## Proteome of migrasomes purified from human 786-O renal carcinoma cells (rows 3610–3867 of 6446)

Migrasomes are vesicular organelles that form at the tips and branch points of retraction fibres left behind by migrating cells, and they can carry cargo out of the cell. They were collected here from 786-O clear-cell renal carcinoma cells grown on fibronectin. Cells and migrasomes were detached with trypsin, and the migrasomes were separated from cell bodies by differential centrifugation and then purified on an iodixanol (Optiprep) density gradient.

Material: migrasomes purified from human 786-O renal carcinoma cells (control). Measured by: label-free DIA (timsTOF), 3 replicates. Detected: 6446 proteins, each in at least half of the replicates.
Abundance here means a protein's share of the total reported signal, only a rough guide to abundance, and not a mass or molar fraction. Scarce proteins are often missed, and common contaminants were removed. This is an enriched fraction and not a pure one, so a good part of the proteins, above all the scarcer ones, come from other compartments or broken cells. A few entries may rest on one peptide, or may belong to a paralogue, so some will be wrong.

- INPP5A – Inositol polyphosphate-5-phosphatase A — 35 ppm, annotated in: cell membrane and cell projection
- FASTKD1 – FAST kinase domain-containing protein 1, mitochondrial — 35 ppm, annotated in: mitochondrion
- SETD3 – Actin-histidine N-methyltransferase — 35 ppm, annotated in: cytoplasm and nucleus
- ATRN – Attractin — 35 ppm, annotated in: cell membrane and secreted
- MRPS26 – Small ribosomal subunit protein mS26 — 35 ppm, annotated in: mitochondrion
- DOLPP1 – Dolichyldiphosphatase 1 — 35 ppm, annotated in: endoplasmic reticulum
- PLAU – Urokinase-type plasminogen activator — 35 ppm, annotated in: secreted
- TAOK2 – Serine/threonine-protein kinase TAO2 — 35 ppm, annotated in: cytoplasmic vesicle membrane and cytoplasm
- TRAPPC3 – Trafficking protein particle complex subunit 3 — 35 ppm, annotated in: Golgi and endoplasmic reticulum
- RRP1 – Ribosomal RNA processing protein 1 homolog A — 35 ppm, annotated in: nucleus and nucleolus
- EIF2AK3 – Eukaryotic translation initiation factor 2-alpha kinase 3 — 35 ppm, annotated in: endoplasmic reticulum
- PPIG – Peptidyl-prolyl cis-trans isomerase G — 35 ppm, annotated in: nucleus
- TBC1D15 – TBC1 domain family member 15 — 35 ppm, annotated in: cytoplasm
- PFN3 – Profilin-3 — 35 ppm, annotated in: cytoplasm and cytoskeleton
- SF3A2 – Splicing factor 3A subunit 2 — 35 ppm, annotated in: nucleus
- TYSND1 – Peroxisomal leader peptide-processing protease — 35 ppm, annotated in: peroxisome
- WDR77 – Methylosome protein WDR77 — 35 ppm, annotated in: nucleus and cytoplasm
- MKI67 – Proliferation marker protein Ki-67 — 35 ppm, annotated in: chromosome and nucleus
- CELF1 – CUGBP Elav-like family member 1 — 35 ppm, annotated in: nucleus and cytoplasm
- PDK2 – [Pyruvate dehydrogenase (acetyl-transferring)] kinase isozyme 2, mitochondrial — 35 ppm, annotated in: mitochondrion
- PITPNA – Phosphatidylinositol transfer protein alpha isoform — 35 ppm, annotated in: cytoplasm and nucleus
- IBA57 – Iron-sulfur cluster assembly factor IBA57, mitochondrial — 35 ppm, annotated in: mitochondrion
- INCENP – Inner centromere protein — 35 ppm, annotated in: nucleus and chromosome
- NLRX1 – NLR family member X1 — 35 ppm, annotated in: mitochondrion
- CASKIN2 – Caskin-2 — 35 ppm, annotated in: cytoplasm
- ICOSLG – ICOS ligand — 35 ppm, annotated in: cell membrane
- BCR – Breakpoint cluster region protein — 35 ppm, annotated in: postsynaptic density and cell projection
- IP6K1 – Inositol hexakisphosphate kinase 1 — 35 ppm, annotated in: cytoplasm and nucleus
- LIF – Leukemia inhibitory factor — 35 ppm, annotated in: secreted
- ARMC10 – Armadillo repeat-containing protein 10 — 35 ppm, annotated in: endoplasmic reticulum and mitochondrion
- PGS1 – CDP-diacylglycerol--glycerol-3-phosphate 3-phosphatidyltransferase, mitochondrial — 35 ppm, annotated in: mitochondrion
- ANKRD50 – Ankyrin repeat domain-containing protein 50 — 35 ppm, annotated in: endosome
- CUL5 – Cullin-5 — 35 ppm, annotated in: nucleus
- HECTD1 – E3 ubiquitin-protein ligase HECTD1 — 35 ppm
- SUMO3 – Small ubiquitin-related modifier 3 — 35 ppm, annotated in: cytoplasm and nucleus
- AVL9 – Late secretory pathway protein AVL9 homolog — 35 ppm, annotated in: recycling endosome and membrane
- OVCA2 – Esterase OVCA2 — 35 ppm
- SEMA5A – Semaphorin-5A — 34 ppm, annotated in: membrane
- ARHGAP5 – Rho GTPase-activating protein 5 — 34 ppm, annotated in: cytoplasm and cell membrane
- ITGA1 – Integrin alpha-1 — 34 ppm, annotated in: membrane
- SRSF10 – Serine/arginine-rich splicing factor 10 — 34 ppm, annotated in: nucleus and cytoplasm
- SCOC – Short coiled-coil protein — 34 ppm, annotated in: Golgi and cytoplasm
- CDKN2AIPNL – CDKN2AIP N-terminal-like protein — 34 ppm
- EML4 – Echinoderm microtubule-associated protein-like 4 — 34 ppm, annotated in: cytoplasm and cytoskeleton
- EHBP1 – EH domain-binding protein 1 — 34 ppm, annotated in: cytoplasm and membrane
- XRN1 – 5'-3' exoribonuclease 1 — 34 ppm, annotated in: cytoplasm
- ATAD1 – Outer mitochondrial transmembrane helix translocase — 34 ppm, annotated in: mitochondrion and peroxisome
- DPP4 – Dipeptidyl peptidase 4 — 34 ppm, annotated in: secreted and cell membrane
- IGBP1 – Immunoglobulin-binding protein 1 — 34 ppm, annotated in: cytoplasm
- CNOT9 – CCR4-NOT transcription complex subunit 9 — 34 ppm, annotated in: nucleus and cytoplasm
- SOWAHC – Ankyrin repeat domain-containing protein SOWAHC — 34 ppm
- IRS2 – Insulin receptor substrate 2 — 34 ppm, annotated in: cytoplasm and cytosol
- MAGI3 – Membrane-associated guanylate kinase, WW and PDZ domain-containing protein 3 — 34 ppm, annotated in: cell membrane and cell junction
- ACBD6 – Acyl-CoA-binding domain-containing protein 6 — 34 ppm, annotated in: cytoplasm and nucleus
- WBP2 – WW domain-binding protein 2 — 34 ppm, annotated in: cytoplasm and nucleus
- SPATA20 – Spermatogenesis-associated protein 20 — 34 ppm, annotated in: secreted
- ANKMY2 – Ankyrin repeat and MYND domain-containing protein 2 — 34 ppm, annotated in: cell projection and cilium
- AK5 – Adenylate kinase isoenzyme 5 — 34 ppm, annotated in: cytoplasm
- MVK – Mevalonate kinase — 34 ppm, annotated in: cytoplasm and peroxisome
- LANCL2 – LanC-like protein 2 — 34 ppm, annotated in: nucleus and cytoplasm
- TRAFD1 – TRAF-type zinc finger domain-containing protein 1 — 34 ppm
- LYAR – Cell growth-regulating nucleolar protein — 34 ppm, annotated in: nucleus and nucleolus
- TGFBR2 – TGF-beta receptor type-2 — 34 ppm, annotated in: cell membrane and membrane raft
- BLMH – Bleomycin hydrolase — 34 ppm, annotated in: cytoplasm and cytoplasmic granule
- CCZ1B/CCZ1 – Vacuolar fusion protein CCZ1 homolog B — 34 ppm, annotated in: lysosome
- DHRS13 – Dehydrogenase/reductase SDR family member 13 — 34 ppm, annotated in: secreted
- ISCA1 – Iron-sulfur cluster assembly 1 homolog, mitochondrial — 34 ppm, annotated in: mitochondrion
- C2orf69 – Mitochondrial protein C2orf69 — 34 ppm, annotated in: mitochondrion
- TTC7B – Tetratricopeptide repeat protein 7B — 34 ppm, annotated in: cytoplasm and cytosol
- THADA – tRNA (32-2'-O)-methyltransferase regulator THADA — 34 ppm
- PIK3C3 – Phosphatidylinositol 3-kinase catalytic subunit type 3 — 34 ppm, annotated in: midbody and late endosome
- HTATIP2 – Protein HTATIP2 — 34 ppm, annotated in: cytoplasm
- HINT3 – Adenosine 5'-monophosphoramidase HINT3 — 34 ppm, annotated in: cytoplasm and nucleus
- SCYL1 – N-terminal kinase-like protein — 34 ppm, annotated in: cytoplasm and cytoskeleton
- CDKN2C – Cyclin-dependent kinase 4 inhibitor C — 34 ppm
- DEK – Protein DEK — 34 ppm, annotated in: nucleus
- SARAF – Store-operated calcium entry-associated regulatory factor — 34 ppm, annotated in: endoplasmic reticulum
- MFN1 – Mitofusin-1 — 34 ppm, annotated in: mitochondrion and cytoplasm
- UBL5 – Ubiquitin-like protein 5 — 34 ppm, annotated in: cytoplasm and nucleus
- CTNNBL1 – Beta-catenin-like protein 1 — 34 ppm, annotated in: nucleus and cytoplasm
- MLKL – Mixed lineage kinase domain-like protein — 34 ppm, annotated in: cytoplasm and cell membrane
- KNTC1 – Kinetochore-associated protein 1 — 34 ppm, annotated in: cytoplasm and nucleus
- IL18R1 – Interleukin-18 receptor 1 — 34 ppm, annotated in: membrane
- PSENEN – Gamma-secretase subunit PEN-2 — 34 ppm, annotated in: endoplasmic reticulum and Golgi
- PAK1 – Serine/threonine-protein kinase PAK 1 — 34 ppm, annotated in: cytoplasm and cell junction
- SRC – Proto-oncogene tyrosine-protein kinase Src — 34 ppm, annotated in: cell membrane and mitochondrion
- SNX12 – Sorting nexin-12 — 34 ppm, annotated in: membrane
- BTF3 – Transcription factor BTF3 — 34 ppm, annotated in: cytoplasm and nucleus
- SNRPC – U1 small nuclear ribonucleoprotein C — 34 ppm, annotated in: nucleus
- ZDHHC8 – Palmitoyltransferase ZDHHC8 — 34 ppm, annotated in: Golgi and mitochondrion
- GDI1 – Rab GDP dissociation inhibitor alpha — 33 ppm, annotated in: cytoplasm and Golgi
- NUP214 – Nuclear pore complex protein Nup214 — 33 ppm, annotated in: nucleus and nuclear pore complex
- LTV1 – Protein LTV1 homolog — 33 ppm, annotated in: cytoplasm
- ANKRD13D – Ankyrin repeat domain-containing protein 13D — 33 ppm, annotated in: cell membrane and late endosome
- SCFD1 – Sec1 family domain-containing protein 1 — 33 ppm, annotated in: cytoplasm and endoplasmic reticulum
- TMEM260 – Protein O-mannosyl-transferase TMEM260 — 33 ppm, annotated in: endoplasmic reticulum and membrane
- ARHGAP35 – Rho GTPase-activating protein 35 — 33 ppm, annotated in: cytoplasm and cytoskeleton
- TNS3 – Tensin-3 — 33 ppm, annotated in: cell junction and focal adhesion
- SRSF11 – Serine/arginine-rich splicing factor 11 — 33 ppm, annotated in: nucleus
- SEH1L – Nucleoporin SEH1 — 33 ppm, annotated in: chromosome and centromere
- FUNDC2 – FUN14 domain-containing protein 2 — 33 ppm, annotated in: mitochondrion and nucleus
- F13A1 – Coagulation factor XIII A chain — 33 ppm, annotated in: cytoplasm and secreted
- SAFB2 – Scaffold attachment factor B2 — 33 ppm, annotated in: cytoplasm and nucleus
- NEXN – Nexilin — 33 ppm, annotated in: cytoplasm and cytoskeleton
- EFCAB14 – EF-hand calcium-binding domain-containing protein 14 — 33 ppm
- GRK2 – Beta-adrenergic receptor kinase 1 — 33 ppm, annotated in: cytoplasm and cell membrane
- EDEM3 – ER degradation-enhancing alpha-mannosidase-like protein 3 — 33 ppm, annotated in: endoplasmic reticulum
- ST7 – Suppressor of tumorigenicity 7 protein — 33 ppm, annotated in: membrane
- RRAGA – Ras-related GTP-binding protein A — 33 ppm, annotated in: cytoplasm and nucleus
- PPP1R9B – Neurabin-2 — 33 ppm, annotated in: cytoplasm and cytoskeleton
- LMCD1 – LIM and cysteine-rich domains protein 1 — 33 ppm, annotated in: cytoplasm and nucleus
- TRIM28 – Transcription intermediary factor 1-beta — 33 ppm, annotated in: nucleus
- CLIP1 – CAP-Gly domain-containing linker protein 1 — 33 ppm, annotated in: cytoplasm and cytoskeleton
- CHERP – Calcium homeostasis endoplasmic reticulum protein — 33 ppm, annotated in: cytoplasm and perinuclear region
- LPIN1 – Phosphatidate phosphatase LPIN1 — 33 ppm, annotated in: cytoplasm and cytosol
- PARD6B – Partitioning defective 6 homolog beta — 33 ppm, annotated in: cytoplasm and cell membrane
- SLCO4A1 – Solute carrier organic anion transporter family member 4A1 — 33 ppm, annotated in: cell membrane
- STIM2 – Stromal interaction molecule 2 — 33 ppm, annotated in: endoplasmic reticulum
- MYO5B – Unconventional myosin-Vb — 33 ppm, annotated in: cytoplasm
- PIGO – GPI ethanolamine phosphate transferase 3, catalytic subunit — 33 ppm, annotated in: endoplasmic reticulum
- ATXN2L – Ataxin-2-like protein — 33 ppm, annotated in: membrane and cytoplasm
- RNF115 – E3 ubiquitin-protein ligase RNF115 — 33 ppm, annotated in: cytoplasm and nucleus
- DPYSL2 – Dihydropyrimidinase-related protein 2 — 33 ppm, annotated in: cytoplasm and cytosol
- TRIM44 – Tripartite motif-containing protein 44 — 33 ppm
- STRADA – STE20-related kinase adapter protein alpha — 33 ppm, annotated in: nucleus and cytoplasm
- RGS3 – Regulator of G-protein signaling 3 — 33 ppm, annotated in: cytoplasm and nucleus
- CERS6 – Ceramide synthase 6 — 33 ppm, annotated in: endoplasmic reticulum
- DHFR – Dihydrofolate reductase — 33 ppm, annotated in: mitochondrion and cytoplasm
- EXOC3 – Exocyst complex component 3 — 33 ppm, annotated in: cytoplasm and perinuclear region
- HDDC2 – 5'-deoxynucleotidase HDDC2 — 33 ppm
- TRAPPC13 – Trafficking protein particle complex subunit 13 — 33 ppm
- DR1 – Protein Dr1 — 33 ppm, annotated in: nucleus
- TTK – Dual specificity protein kinase TTK — 33 ppm
- ASPM – Abnormal spindle-like microcephaly-associated protein — 33 ppm, annotated in: cytoplasm and cytoskeleton
- CCT6B – T-complex protein 1 subunit zeta-2 — 33 ppm, annotated in: cytoplasm
- LZTFL1 – Leucine zipper transcription factor-like protein 1 — 32 ppm, annotated in: cytoplasm
- MRPL48 – Large ribosomal subunit protein mL48 — 32 ppm, annotated in: mitochondrion
- VEZT – Vezatin — 32 ppm, annotated in: cell membrane and cell projection
- VARS2 – Valine--tRNA ligase, mitochondrial — 32 ppm, annotated in: mitochondrion
- SLC39A9 – Zinc transporter ZIP9 — 32 ppm, annotated in: Golgi and cell membrane
- ABHD17C – Alpha/beta hydrolase domain-containing protein 17C — 32 ppm, annotated in: recycling endosome membrane and cell projection
- LETMD1 – LETM1 domain-containing protein 1 — 32 ppm, annotated in: mitochondrion and nucleus
- PDS5A – Sister chromatid cohesion protein PDS5 homolog A — 32 ppm, annotated in: nucleus
- RPL37A – Large ribosomal subunit protein eL43 — 32 ppm, annotated in: cytoplasm
- WDFY1 – WD repeat and FYVE domain-containing protein 1 — 32 ppm, annotated in: early endosome
- DPCD – Protein DPCD — 32 ppm
- PPP2R5C – Serine/threonine-protein phosphatase 2A 56 kDa regulatory subunit gamma isoform — 32 ppm, annotated in: nucleus and chromosome
- CST3 – Cystatin-C — 32 ppm, annotated in: secreted
- NR3C1 – Glucocorticoid receptor — 32 ppm, annotated in: cytoplasm and nucleus
- GMDS – GDP-mannose 4,6 dehydratase — 32 ppm
- RALBP1 – RalA-binding protein 1 — 32 ppm, annotated in: cell membrane and cytoplasm
- ABCB6 – ATP-binding cassette sub-family B member 6 — 32 ppm, annotated in: cell membrane and mitochondrion
- UBA7 – Ubiquitin-like modifier-activating enzyme 7 — 32 ppm, annotated in: cytoplasm and nucleus
- CNNM3 – Metal transporter CNNM3 — 32 ppm, annotated in: cell membrane
- CTTNBP2NL – CTTNBP2 N-terminal-like protein — 32 ppm, annotated in: cell projection and lamellipodium
- TMEM186 – Transmembrane protein 186 — 32 ppm, annotated in: mitochondrion
- TAP1 – Antigen peptide transporter 1 — 32 ppm, annotated in: endoplasmic reticulum
- MTCL1 – Microtubule cross-linking factor 1 — 32 ppm, annotated in: lateral cell membrane and apical cell membrane
- FITM2 – Acyl-coenzyme A diphosphatase FITM2 — 32 ppm, annotated in: endoplasmic reticulum
- TBL3 – Transducin beta-like protein 3 — 32 ppm, annotated in: nucleus and nucleolus
- CCNE2/CCNE1 – G1/S-specific cyclin-E2 — 32 ppm, annotated in: nucleus
- PDCL – Phosducin-like protein — 32 ppm, annotated in: cell projection and cilium
- ABRAXAS2 – BRISC complex subunit Abraxas 2 — 32 ppm, annotated in: cytoplasm and nucleus
- OXNAD1 – Oxidoreductase NAD-binding domain-containing protein 1 — 32 ppm
- ZNG1F/ZNG1C/ZNG1E/… – Zinc-regulated GTPase metalloprotein activator 1F — 32 ppm, annotated in: nucleus
- PPP1R17 – Protein phosphatase 1 regulatory subunit 17 — 32 ppm
- TLNRD1 – Talin rod domain-containing protein 1 — 32 ppm
- DENND3 – DENN domain-containing protein 3 — 32 ppm, annotated in: cytoplasm
- COQ8A – Atypical kinase COQ8A, mitochondrial — 32 ppm, annotated in: mitochondrion
- SEC14L1 – SEC14-like protein 1 — 32 ppm, annotated in: cytoplasm and Golgi
- ARFGEF2 – Brefeldin A-inhibited guanine nucleotide-exchange protein 2 — 32 ppm, annotated in: cytoplasm and membrane
- RBBP9 – Serine hydrolase RBBP9 — 32 ppm
- SPDL1 – Protein Spindly — 32 ppm, annotated in: cytoplasm and cytoskeleton
- ORC5 – Origin recognition complex subunit 5 — 32 ppm, annotated in: nucleus and chromosome
- EIF2B3 – Translation initiation factor eIF2B subunit gamma — 32 ppm, annotated in: cytoplasm and cytosol
- VPS16 – Vacuolar protein sorting-associated protein 16 homolog — 32 ppm, annotated in: late endosome membrane and lysosome
- DCAKD – Dephospho-CoA kinase domain-containing protein — 32 ppm
- EIF2B5 – Translation initiation factor eIF2B subunit epsilon — 32 ppm, annotated in: cytoplasm and cytosol
- HERC5 – E3 ISG15--protein ligase HERC5 — 32 ppm, annotated in: cytoplasm and perinuclear region
- USP13 – Ubiquitin carboxyl-terminal hydrolase 13 — 32 ppm, annotated in: cytoplasm
- CDIPT – CDP-diacylglycerol--inositol 3-phosphatidyltransferase — 32 ppm, annotated in: endoplasmic reticulum and cell membrane
- TMEM11 – Transmembrane protein 11, mitochondrial — 32 ppm, annotated in: mitochondrion
- RPF1 – Ribosome production factor 1 — 32 ppm, annotated in: nucleus and nucleolus
- BCAR3 – Breast cancer anti-estrogen resistance protein 3 — 32 ppm, annotated in: cytoplasm and cell junction
- PARS2 – Probable proline--tRNA ligase, mitochondrial — 32 ppm, annotated in: mitochondrion
- HACD2 – Very-long-chain (3R)-3-hydroxyacyl-CoA dehydratase 2 — 32 ppm, annotated in: endoplasmic reticulum
- APC – Adenomatous polyposis coli protein — 32 ppm, annotated in: cell junction and adherens junction
- RAPGEF6 – Rap guanine nucleotide exchange factor 6 — 32 ppm, annotated in: cytoplasm and cell membrane
- MAGOH – Protein mago nashi homolog — 32 ppm, annotated in: nucleus and cytoplasm
- RFC3 – Replication factor C subunit 3 — 32 ppm, annotated in: nucleus
- TEC – Tyrosine-protein kinase Tec — 32 ppm, annotated in: cytoplasm and cell membrane
- GUCD1 – Protein GUCD1 — 32 ppm
- SPP1 – Osteopontin — 32 ppm, annotated in: secreted
- SAR1B – Small COPII coat GTPase SAR1B — 32 ppm, annotated in: endoplasmic reticulum and Golgi
- PDGFC – Platelet-derived growth factor C — 32 ppm, annotated in: cytoplasm and cytosol
- VRK1 – Serine/threonine-protein kinase VRK1 — 32 ppm, annotated in: nucleus and cytoplasm
- CDCA3 – Cell division cycle-associated protein 3 — 32 ppm, annotated in: cytoplasm and cytosol
- SHB – SH2 domain-containing adapter protein B — 32 ppm, annotated in: cytoplasm and cell membrane
- VCPIP1 – Deubiquitinating protein VCPIP1 — 32 ppm, annotated in: nucleus and cytoplasm
- SLC12A7 – Solute carrier family 12 member 7 — 32 ppm, annotated in: cell membrane
- TRNT1 – CCA tRNA nucleotidyltransferase 1, mitochondrial — 32 ppm, annotated in: mitochondrion and cytoplasm
- DSE – Dermatan-sulfate epimerase — 32 ppm, annotated in: endoplasmic reticulum and Golgi
- DNAJC25 – DnaJ homolog subfamily C member 25 — 32 ppm, annotated in: membrane
- TRDMT1 – tRNA (cytosine(38)-C(5))-methyltransferase — 31 ppm, annotated in: cytoplasm
- TMEM68 – DGAT1/2-independent enzyme synthesizing storage lipids — 31 ppm, annotated in: endoplasmic reticulum
- ARHGAP17 – Rho GTPase-activating protein 17 — 31 ppm, annotated in: membrane and cytoplasm
- MRAS – Ras-related protein M-Ras — 31 ppm, annotated in: cell membrane
- FUCA2 – Plasma alpha-L-fucosidase — 31 ppm, annotated in: secreted
- ARHGAP31 – Rho GTPase-activating protein 31 — 31 ppm, annotated in: cell projection and lamellipodium
- PAM – Peptidyl-glycine alpha-amidating monooxygenase — 31 ppm, annotated in: cytoplasmic vesicle and secretory vesicle membrane
- ZWILCH – Protein zwilch homolog — 31 ppm, annotated in: chromosome and centromere
- FNTB – Protein farnesyltransferase subunit beta — 31 ppm
- DDX49 – Probable ATP-dependent RNA helicase DDX49 — 31 ppm, annotated in: nucleus and nucleolus
- SNX5 – Sorting nexin-5 — 31 ppm, annotated in: endosome and early endosome
- NUP50 – Nuclear pore complex protein Nup50 — 31 ppm, annotated in: nucleus and nuclear pore complex
- CTDSPL – CTD small phosphatase-like protein — 31 ppm, annotated in: nucleus
- MANEAL – Glycoprotein endo-alpha-1,2-mannosidase-like protein — 31 ppm, annotated in: Golgi
- UBTF – Nucleolar transcription factor 1 — 31 ppm, annotated in: nucleus and nucleolus
- TRAF1 – TNF receptor-associated factor 1 — 31 ppm
- NFX1 – Transcriptional repressor NF-X1 — 31 ppm, annotated in: nucleus
- APAF1 – Apoptotic protease-activating factor 1 — 31 ppm, annotated in: cytoplasm
- MLPH – Melanophilin — 31 ppm, annotated in: cytoplasm
- BAG5 – BAG family molecular chaperone regulator 5 — 31 ppm
- STAM2 – Signal transducing adapter molecule 2 — 31 ppm, annotated in: cytoplasm and early endosome membrane
- PIK3CD – Phosphatidylinositol 4,5-bisphosphate 3-kinase catalytic subunit delta isoform — 31 ppm, annotated in: cytoplasm
- PIK3R4 – Phosphoinositide 3-kinase regulatory subunit 4 — 31 ppm, annotated in: late endosome and cytoplasmic vesicle
- DKK3 – Dickkopf-related protein 3 — 31 ppm, annotated in: secreted
- TIFA – TRAF-interacting protein with FHA domain-containing protein A — 31 ppm, annotated in: cytoplasm
- IFIT2 – Interferon-induced protein with tetratricopeptide repeats 2 — 31 ppm, annotated in: cytoplasm and endoplasmic reticulum
- NELFCD – Negative elongation factor C/D — 31 ppm, annotated in: nucleus
- TXNDC15 – Thioredoxin domain-containing protein 15 — 31 ppm, annotated in: cell projection and cilium membrane
- NOC2L – Nucleolar complex protein 2 homolog — 31 ppm, annotated in: nucleus and nucleoplasm
- MTIF3 – Translation initiation factor IF-3, mitochondrial — 31 ppm, annotated in: mitochondrion
- FUBP1 – Far upstream element-binding protein 1 — 31 ppm, annotated in: nucleus
- PAG1 – Phosphoprotein associated with glycosphingolipid-enriched microdomains 1 — 31 ppm, annotated in: cell membrane
- UFD1 – Ubiquitin recognition factor in ER-associated degradation protein 1 — 31 ppm, annotated in: nucleus and cytoplasm
- AMACR – Alpha-methylacyl-CoA racemase — 31 ppm, annotated in: peroxisome and mitochondrion
- TTC27 – Tetratricopeptide repeat protein 27 — 31 ppm
- PKP4 – Plakophilin-4 — 31 ppm, annotated in: cell junction and desmosome
- PRUNE1 – Exopolyphosphatase PRUNE1 — 31 ppm, annotated in: cytoplasm and nucleus
- IL15RA – Interleukin-15 receptor subunit alpha — 31 ppm, annotated in: membrane and nucleus
- RAB3IP – Rab-3A-interacting protein — 31 ppm, annotated in: cytoplasm and nucleus
- TEFM – Transcription elongation factor, mitochondrial — 31 ppm, annotated in: mitochondrion
- IFI16 – Gamma-interferon-inducible protein 16 — 31 ppm, annotated in: nucleus and cytoplasm
- ALDH7A1 – Alpha-aminoadipic semialdehyde dehydrogenase — 31 ppm, annotated in: cytoplasm and cytosol
- TAPBPL – Tapasin-related protein — 31 ppm, annotated in: cell membrane and endoplasmic reticulum
- ANKRD20A4P – Putative ankyrin repeat domain-containing protein 20A4 — 31 ppm
- MBOAT1 – Membrane-bound glycerophospholipid O-acyltransferase 1 — 31 ppm, annotated in: endoplasmic reticulum
- STRN4 – Striatin-4 — 31 ppm, annotated in: cytoplasm
- SPAG5 – Sperm-associated antigen 5 — 31 ppm, annotated in: cytoplasm and cytoskeleton
- HAX1 – HCLS1-associated protein X-1 — 31 ppm, annotated in: mitochondrion and endoplasmic reticulum
- YAP1 – Transcriptional coactivator YAP1 — 31 ppm, annotated in: cytoplasm and nucleus
- NINJ1 – Ninjurin-1 — 31 ppm, annotated in: cell membrane and synaptic cell membrane
- SNTB2 – Beta-2-syntrophin — 31 ppm, annotated in: membrane and cytoplasmic vesicle
- NMI – N-myc-interactor — 31 ppm, annotated in: cytoplasm and nucleus
- NDST1 – Bifunctional heparan sulfate N-deacetylase/N-sulfotransferase 1 — 31 ppm, annotated in: Golgi
- RILPL1 – RILP-like protein 1 — 31 ppm, annotated in: cytoplasm and cytosol
- SP100 – Nuclear autoantigen Sp-100 — 31 ppm, annotated in: nucleus and pml body